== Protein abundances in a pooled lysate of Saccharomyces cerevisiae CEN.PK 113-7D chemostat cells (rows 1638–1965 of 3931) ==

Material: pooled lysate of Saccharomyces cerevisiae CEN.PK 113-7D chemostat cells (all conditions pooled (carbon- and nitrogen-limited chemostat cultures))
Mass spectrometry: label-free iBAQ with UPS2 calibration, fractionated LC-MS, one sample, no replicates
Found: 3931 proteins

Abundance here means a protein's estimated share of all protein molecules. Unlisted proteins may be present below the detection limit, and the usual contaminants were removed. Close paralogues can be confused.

rank	symbol	description	abundance (ppm)
1638	ALG1	Chitobiosyldiphosphodolichol beta-mannosyltransferase	15
1639	LSM6	LSM complex subunit LSM6	15
1640	SNF7	Vacuolar-sorting protein SNF7	15
1641	UTP22	U3 small nucleolar RNA-associated protein 22	15
1642	GAA1	GPI transamidase component GAA1	15
1643	SPT15	TATA-box-binding protein	15
1644	RCF2	Respiratory supercomplex factor 2, mitochondrial	15
1645	ENT5	Epsin-5	15
1646	ANP1	Mannan polymerase II complex ANP1 subunit	15
1647	RQC2	Ribosome quality control complex subunit 2	15
1648	ALG11	GDP-Man:Man(3)GlcNAc(2)-PP-Dol alpha-1,2-mannosyltransferase	15
1649	THI7	Thiamine transporter	15
1650	PTC4	Protein phosphatase 2C homolog 4	15
1651	SRB2	Mediator of RNA polymerase II transcription subunit 20	15
1652	SMC3	Structural maintenance of chromosomes protein 3	15
1653	RKM1	Ribosomal lysine N-methyltransferase 1	15
1654	RER1	Protein RER1	15
1655	TRI1	Protein TRI1	15
1656	DIA4	Serine--tRNA ligase, mitochondrial	15
1657	MRP13	Small ribosomal subunit protein mS27	15
1658	OSH2	Oxysterol-binding protein homolog 2	15
1659	YIP5	Protein YIP5	15
1660	PTI1	Protein PTI1	15
1661	MSN5	Protein MSN5	15
1662	YHR127W	Uncharacterized protein YHR127W	15
1663	MCM16	Inner kinetochore subunit MCM16	15
1664	NAT3	N-terminal acetyltransferase B complex catalytic subunit NAT3	15
1665	BNA7	Kynurenine formamidase	15
1666	ALD2	Aldehyde dehydrogenase [NAD(P)+] 1	15
1667	RPA34	DNA-directed RNA polymerase I subunit RPA34	15
1668	YDR476C	Uncharacterized protein YDR476C	15
1669	XKS1	Xylulose kinase	15
1670	TPM2	Tropomyosin-2	15
1671	STH1	Nuclear protein STH1/NPS1	15
1672	CEM1	3-oxoacyl-[acyl-carrier-protein] synthase homolog	14
1673	YIL108W	Putative zinc metalloproteinase YIL108W	14
1674	CMK1	Calcium/calmodulin-dependent protein kinase I	14
1675	RET3	Coatomer subunit zeta	14
1676	PCM1	Phosphoacetylglucosamine mutase	14
1677	INA22	Inner membrane assembly complex subunit 22	14
1678	RER2	Dehydrodolichyl diphosphate synthase complex subunit RER2	14
1679	HFA1	Acetyl-CoA carboxylase, mitochondrial	14
1680	COQ2	4-hydroxybenzoate polyprenyltransferase, mitochondrial	14
1681	TAE1	Alpha N-terminal protein methyltransferase 1	14
1682	COQ5	2-methoxy-6-polyprenyl-1,4-benzoquinol methylase, mitochondrial	14
1683	INM1	Inositol monophosphatase 1	14
1684	HBN1	Putative nitroreductase HBN1	14
1685	NKP2	Inner kinetochore subunit NKP2	14
1686	NOP4	Nucleolar protein 4	14
1687	FMP32	Protein FMP32, mitochondrial	14
1688	MSY1	Tyrosine--tRNA ligase, mitochondrial	14
1689	RRP14	Ribosomal RNA-processing protein 14	14
1690	LIP5	Lipoyl synthase, mitochondrial	14
1691	VPS29	Vacuolar protein sorting-associated protein 29	14
1692	ATP23	Mitochondrial inner membrane protease ATP23	14
1693	DET1	Broad-range acid phosphatase DET1	14
1694	POL1	DNA polymerase alpha catalytic subunit A	14
1695	YSC83	UPF0744 protein YSC83	14
1696	UTP25	U3 small nucleolar RNA-associated protein 25	14
1697	YGR017W	Uncharacterized protein YGR017W	14
1698	FUI1	Uridine permease	14
1699	SFT1	Protein transport protein SFT1	14
1700	PTR2	Peptide transporter PTR2	14
1701	TOP2	DNA topoisomerase 2	14
1702	RRP9	Ribosomal RNA-processing protein 9	14
1703	UBX4	UBX domain-containing protein 4	14
1704	NSA2	Ribosome biogenesis protein NSA2	14
1705	TPO4	Polyamine transporter 4	14
1706	UBA4	Adenylyltransferase and sulfurtransferase UBA4	14
1707	MNL1	ER degradation-enhancing alpha-mannosidase-like protein 1	14
1708	SOG2	Leucine-rich repeat-containing protein SOG2	14
1709	PET8	Putative mitochondrial carrier protein PET8	14
1710	SUA7	Transcription initiation factor IIB	14
1711	AFG1	Protein AFG1	14
1712	ITR1	Myo-inositol transporter 1	14
1713	NTC20	Pre-mRNA-splicing factor NTC20	14
1714	UTP20	U3 small nucleolar RNA-associated protein 20	14
1715	LOT6	NAD(P)H-dependent FMN reductase LOT6	14
1716	COG3	Conserved oligomeric Golgi complex subunit 3	14
1717	CMP2	Serine/threonine-protein phosphatase 2B catalytic subunit A2	13
1718	SSF2	Ribosome biogenesis protein SSF2	13
1719	SCO2	Protein SCO2, mitochondrial	13
1720	HIS6	1-(5-phosphoribosyl)-5-[(5-phosphoribosylamino)methylideneamino] imidazole-4-carboxamide isomerase	13
1721	NDE2	External NADH-ubiquinone oxidoreductase 2, mitochondrial	13
1722	UFE1	Syntaxin UFE1	13
1723	ELP4	Elongator complex protein 4	13
1724	FCP1	RNA polymerase II subunit A C-terminal domain phosphatase	13
1725	SDS24	Protein SDS24	13
1726	YGL242C	Ankyrin repeat-containing protein YGL242C	13
1727	CDC11	Cell division control protein 11	13
1728	XPT1	Xanthine phosphoribosyltransferase 1	13
1729	MGR3	Mitochondrial inner membrane i-AAA protease supercomplex subunit MGR3	13
1730	PUT1	Proline dehydrogenase, mitochondrial	13
1731	PTC3	Protein phosphatase 2C homolog 3	13
1732	ARL3	ADP-ribosylation factor-like protein 3	13
1733	YJR096W	Uncharacterized oxidoreductase YJR096W	13
1734	PTA1	Pre-tRNA-processing protein PTA1	13
1735	TPA1	Prolyl 3,4-dihydroxylase TPA1	13
1736	SPC1	Signal peptidase complex subunit 1	13
1737	YPR011C	Uncharacterized mitochondrial carrier YPR011C	13
1738	DBF20	Serine/threonine-protein kinase DBF20	13
1739	YLR225C	Uncharacterized SVF1-like protein YLR225C	13
1740	AGP2	General amino acid permease AGP2	13
1741	MRPL25	Large ribosomal subunit protein mL59	13
1742	ERP4	Protein ERP4	13
1743	CSN12	Cop9 signalosome complex subunit 12	13
1744	MCM3	DNA replication licensing factor MCM3	13
1745	BET2	Geranylgeranyl transferase type-2 subunit beta	13
1746	YJR142W	Uncharacterized protein YJR142W	13
1747	MRPS9	Small ribosomal subunit protein uS9m	13
1748	FET3	Iron transport multicopper oxidase FET3	13
1749	RAI1	Decapping nuclease RAI1	13
1750	KRE2	Glycolipid 2-alpha-mannosyltransferase	13
1751	TIM54	Mitochondrial import inner membrane translocase subunit TIM54	13
1752	NTH1	Cytosolic neutral trehalase	13
1753	MFT1	THO complex subunit MFT1	13
1754	IST1	Vacuolar protein sorting-associated protein IST1	13
1755	YPL067C	Uncharacterized protein YPL067C	13
1756	ELP3	Elongator complex protein 3	13
1757	GUT1	Glycerol kinase	13
1758	MDG1	Signal transduction protein MDG1	13
1759	YCR016W	Uncharacterized protein YCR016W	13
1760	EDC3	Enhancer of mRNA-decapping protein 3	13
1761	YPK2	Serine/threonine-protein kinase YPK2/YKR2	13
1762	YNL108C	Uncharacterized protein YNL108C	13
1763	GRH1	GRASP65 homolog protein 1	12
1764	YDL144C	Uncharacterized protein YDL144C	12
1765	SOL1	6-phosphogluconolactonase-like protein 1	12
1766	TIM12	Mitochondrial import inner membrane translocase subunit TIM12	12
1767	LPL1	Lipid droplet phospholipase 1	12
1768	HRP1	Nuclear polyadenylated RNA-binding protein 4	12
1769	MDN1	Midasin	12
1770	NAF1	H/ACA ribonucleoprotein complex non-core subunit NAF1	12
1771	ABP140	tRNA(Thr) (cytosine(32)-N(3))-methyltransferase	12
1772	RAD50	DNA repair protein RAD50	12
1773	PDE1	3',5'-cyclic-nucleotide phosphodiesterase 1	12
1774	SFA1	S-(hydroxymethyl)glutathione dehydrogenase	12
1775	TY2B-DR1	Transposon Ty2-DR1 Gag-Pol polyprotein	12
1776	VMA22	Vacuolar ATPase assembly protein VMA22	12
1777	ATM1	Iron-sulfur clusters transporter ATM1, mitochondrial	12
1778	SPE2	S-adenosylmethionine decarboxylase proenzyme	12
1779	SVL3	Styryl dye vacuolar localization protein 3	12
1780	CTK3	CTD kinase subunit gamma	12
1781	ZNG1	Zinc-regulated GTPase metalloprotein activator 1	12
1782	CWH41	Mannosyl-oligosaccharide glucosidase	12
1783	CFD1	Cytosolic Fe-S cluster assembly factor CFD1	12
1784	YLR287C	Uncharacterized protein YLR287C	12
1785	PHO13	4-nitrophenylphosphatase	12
1786	APD1	Actin patches distal protein 1	12
1787	VPS35	Vacuolar protein sorting-associated protein 35	12
1788	NUP133	Nucleoporin NUP133	12
1789	CPR7	Peptidyl-prolyl cis-trans isomerase CYP7	12
1790	IKI1	Elongator complex protein 5	12
1791	PSD1	Phosphatidylserine decarboxylase proenzyme 1, mitochondrial	12
1792	HAT1	Histone acetyltransferase type B catalytic subunit	12
1793	ECM31	3-methyl-2-oxobutanoate hydroxymethyltransferase	12
1794	YJR124C	Uncharacterized membrane protein YJR124C	12
1795	BET4	Geranylgeranyl transferase type-2 subunit alpha	12
1796	OCA1	Putative tyrosine-protein phosphatase OCA1	12
1797	SSQ1	Iron-sulfur cluster biogenesis chaperone, mitochondrial	12
1798	NOP53	Ribosome biogenesis protein NOP53	12
1799	SUA5	Threonylcarbamoyl-AMP synthase	12
1800	RTS1	Serine/threonine-protein phosphatase 2A 56 kDa regulatory subunit delta isoform	12
1801	ELC1	Elongin-C	12
1802	FDH1	Formate dehydrogenase 1	12
1803	YPR148C	Uncharacterized protein YPR148C	12
1804	ATX2	Metal homeostasis factor ATX2	12
1805	DOT5	Peroxiredoxin DOT5	12
1806	HMX1	Heme-binding protein HMX1	12
1807	YOR283W	Broad-specificity phosphatase YOR283W	12
1808	RSM24	Small ribosomal subunit protein mS35	12
1809	SDS23	Protein SDS23	12
1810	YMR310C	Putative methyltransferase YMR310C	12
1811	SRC1	Inner nuclear membrane protein SRC1	12
1812	YIF1	Protein transport protein YIF1	12
1813	HCA4	ATP-dependent RNA helicase HCA4	12
1814	THI80	Thiamine pyrophosphokinase	12
1815	SPS19	Peroxisomal 2,4-dienoyl-CoA reductase SPS19 [(3E)-enoyl-CoA-producing]	12
1816	GEA2	ARF guanine-nucleotide exchange factor 2	12
1817	TRS31	Trafficking protein particle complex subunit 31	12
1818	PAN3	PAN2-PAN3 deadenylation complex subunit PAN3	12
1819	MAK10	N-alpha-acetyltransferase 35, NatC auxiliary subunit	12
1820	SAM4	Homocysteine S-methyltransferase 2	12
1821	RHO2	GTP-binding protein RHO2	12
1822	CDC1	Cell division control protein 1	12
1823	CHD1	Chromo domain-containing protein 1	11
1824	GLO2	Hydroxyacylglutathione hydrolase, cytoplasmic isozyme	11
1825	GIN4	Serine/threonine-protein kinase GIN4	11
1826	PUF4	Pumilio homology domain family member 4	11
1827	TMA46	Translation machinery-associated protein 46	11
1828	BOS1	Protein transport protein BOS1	11
1829	ALG13	UDP-N-acetylglucosamine transferase subunit ALG13	11
1830	AVT7	Vacuolar amino acid transporter 7	11
1831	YMR090W	UPF0659 protein YMR090W	11
1832	MRPL27	Large ribosomal subunit protein mL41	11
1833	AEP1	ATPase expression protein 1, mitochondrial	11
1834	RCN2	Regulator of calcineurin 2	11
1835	YNL320W	Uncharacterized membrane protein YNL320W	11
1836	MHF1	Inner kinetochore subunit MHF1	11
1837	NUP120	Nucleoporin NUP120	11
1838	YGK1	5'-deoxynucleotidase YGK1	11
1839	VPS27	Vacuolar protein sorting-associated protein 27	11
1840	FOL1	Folic acid synthesis protein FOL1	11
1841	ISA1	Iron-sulfur assembly protein 1	11
1842	DSL1	Protein transport protein DSL1	11
1843	PUS7	Multisubstrate pseudouridine synthase 7	11
1844	TMA64	Translation machinery-associated protein 64	11
1845	FRA1	Putative Xaa-Pro aminopeptidase FRA1	11
1846	BRE1	E3 ubiquitin-protein ligase BRE1	11
1847	TES1	Peroxisomal acyl-coenzyme A thioester hydrolase 1	11
1848	ABZ2	Aminodeoxychorismate lyase	11
1849	YPI1	Type 1 phosphatases regulator YPI1	11
1850	PEX13	Peroxisomal membrane protein PEX13	11
1851	SCM4	Protein SCM4	11
1852	NAN1	NET1-associated nuclear protein 1	11
1853	RFC4	Replication factor C subunit 4	11
1854	DBP6	ATP-dependent RNA helicase DBP6	11
1855	SSD1	Protein SSD1	11
1856	ATG40	Autophagy-related protein 40	11
1857	YKR070W	Mitochondrial hydrolase YKR070W	11
1858	PPA2	Inorganic pyrophosphatase, mitochondrial	11
1859	VPS17	Vacuolar protein sorting-associated protein 17	11
1860	SDH5	Succinate dehydrogenase assembly factor 2, mitochondrial	11
1861	IRC21	Increased recombination centers protein 21	11
1862	MYO4	Myosin-4	11
1863	TSR1	Ribosome biogenesis protein TSR1	11
1864	SYO1	Synchronized import protein 1	11
1865	AIM39	Altered inheritance of mitochondria protein 39, mitochondrial	11
1866	FLC3	Putative flavin carrier protein 3	11
1867	PXP2	Peroxisomal protein 2	11
1868	VPS41	Vacuolar protein sorting-associated protein 41	11
1869	VPS54	Vacuolar protein sorting-associated protein 54	11
1870	OST6	Dolichyl-diphosphooligosaccharide--protein glycosyltransferase subunit OST6	11
1871	AST1	Protein AST1	11
1872	PCT1	Choline-phosphate cytidylyltransferase	11
1873	TAF13	Transcription initiation factor TFIID subunit 13	11
1874	MOB1	DBF2 kinase activator protein MOB1	11
1875	SCP1	Transgelin	11
1876	YBR230W-A	Uncharacterized protein YBR230W-A	11
1877	PCP1	Rhomboid protein 1, mitochondrial	11
1878	PRS2	Ribose-phosphate pyrophosphokinase 2	11
1879	MHR1	Large ribosomal subunit protein mL67	11
1880	COX14	Cytochrome c oxidase assembly protein COX14	11
1881	SGT1	Protein SGT1	11
1882	GAB1	GPI transamidase component GAB1	11
1883	IGO2	mRNA stability protein IGO2	10
1884	VTI1	t-SNARE VTI1	10
1885	UTP15	U3 small nucleolar RNA-associated protein 15	10
1886	IPI3	Pre-rRNA-processing protein IPI3	10
1887	HSH49	Protein HSH49	10
1888	NUP82	Nucleoporin NUP82	10
1889	RRP8	25S rRNA (adenine(645)-N(1))-methyltransferase	10
1890	MET28	Transcriptional activator of sulfur metabolism MET28	10
1891	DAS2	Putative uridine kinase DAS2	10
1892	BMS1	Ribosome biogenesis protein BMS1	10
1893	GCD14	tRNA (adenine(58)-N(1))-methyltransferase catalytic subunit TRM61	10
1894	RRP43	Exosome complex component RRP43	10
1895	GCD6	Translation initiation factor eIF2B subunit epsilon	10
1896	MEX67	mRNA export factor MEX67	10
1897	FRQ1	Calcium-binding protein NCS-1	10
1898	MAG1	DNA-3-methyladenine glycosylase	10
1899	DUS1	tRNA-dihydrouridine(16/17) synthase [NAD(P)(+)]	10
1900	CTR86	Ataxin-10 homolog	10
1901	RKM2	Ribosomal lysine N-methyltransferase 2	10
1902	TMA22	Translation machinery-associated protein 22	10
1903	DEF1	RNA polymerase II degradation factor 1	10
1904	RUP1	UBA domain-containing protein RUP1	10
1905	YML018C	Uncharacterized vacuolar membrane protein YML018C	10
1906	TOM1	E3 ubiquitin-protein ligase TOM1	10
1907	SDA1	Protein SDA1	10
1908	TSR3	18S rRNA aminocarboxypropyltransferase	10
1909	YPP1	Cargo-transport protein YPP1	10
1910	TRM82	tRNA (guanine-N(7)-)-methyltransferase non-catalytic subunit TRM82	10
1911	PUS4	tRNA pseudouridine synthase 4	10
1912	YTM1	Ribosome biogenesis protein YTM1	10
1913	LAG2	Cullin-associated NEDD8-dissociated protein 1 homolog	10
1914	GDB1	Glycogen debranching enzyme	10
1915	LSG1	Large subunit GTPase 1	10
1916	FMO1	Thiol-specific monooxygenase	10
1917	SEH1	Nucleoporin SEH1	10
1918	AFG2	ATPase family gene 2 protein	10
1919	TFB4	General transcription and DNA repair factor IIH subunit TFB4	10
1920	DCP1	mRNA-decapping enzyme subunit 1	10
1921	ARP4	Actin-related protein 4	10
1922	RIX1	Pre-rRNA-processing protein RIX1	10
1923	YGR054W	Eukaryotic translation initiation factor 2A	10
1924	RDL1	Thiosulfate:glutathione sulfurtransferase	10
1925	YGR026W	Uncharacterized membrane protein YGR026W	9.9
1926	NOC4	Nucleolar complex protein 4	9.9
1927	DMA2	E3 ubiquitin-protein ligase DMA2	9.9
1928	MDR1	GTPase-activating protein GYP2	9.9
1929	ADD37	Alpha1-proteinase inhibitor-degradation deficient protein 37	9.9
1930	MCH1	Probable transporter MCH1	9.9
1931	YBP2	YAP1-binding protein 2	9.9
1932	RKM4	Ribosomal lysine N-methyltransferase 4	9.9
1933	BUD16	Putative pyridoxal kinase BUD16	9.9
1934	CRN1	Coronin-like protein	9.9
1935	PRP19	Pre-mRNA-processing factor 19	9.8
1936	PFF1	Vacuolar membrane protease	9.8
1937	MGR1	Mitochondrial inner membrane i-AAA protease supercomplex subunit MGR1	9.8
1938	MRPS5	Small ribosomal subunit protein uS5m	9.8
1939	ADI1	Acireductone dioxygenase	9.7
1940	RGD2	Rho-GTPase-activating protein RGD2	9.7
1941	YHL018W	Putative pterin-4-alpha-carbinolamine dehydratase	9.7
1942	CCA1	CCA tRNA nucleotidyltransferase, mitochondrial	9.7
1943	IRR1	Cohesin subunit SCC3	9.7
1944	GNT1	Glucose N-acetyltransferase 1	9.7
1945	PHO90	Low-affinity phosphate transporter PHO90	9.6
1946	TFG2	Transcription initiation factor IIF subunit beta	9.6
1947	ICL2	Mitochondrial 2-methylisocitrate lyase ICL2	9.6
1948	FAT1	Very long-chain fatty acid transport protein	9.5
1949	RAS1	Ras-like protein 1	9.5
1950	ASP1	L-asparaginase 1	9.5
1951	GBP2	Serine/arginine (SR)-type shuttling mRNA binding protein GBP2	9.5
1952	UBP15	Ubiquitin carboxyl-terminal hydrolase 15	9.5
1953	TOM71	Protein TOM71	9.4
1954	SEC22	Protein transport protein SEC22	9.4
1955	HNM1	Choline transporter	9.4
1956	LAS17	Proline-rich protein LAS17	9.4
1957	RSC2	Chromatin structure-remodeling complex subunit RSC2	9.4
1958	RVS167	Reduced viability upon starvation protein 167	9.4
1959	RPM2	Ribonuclease P protein component, mitochondrial	9.4
1960	CYB2	L-lactate dehydrogenase (cytochrome)	9.4
1961	UFD4	Ubiquitin fusion degradation protein 4	9.4
1962	SAM37	Sorting assembly machinery 37 kDa subunit	9.4
1963	CYT2	Holocytochrome-c1 synthase	9.3
1964	PPZ2	Serine/threonine-protein phosphatase PP-Z2	9.3
1965	ERV25	Endoplasmic reticulum vesicle protein 25	9.3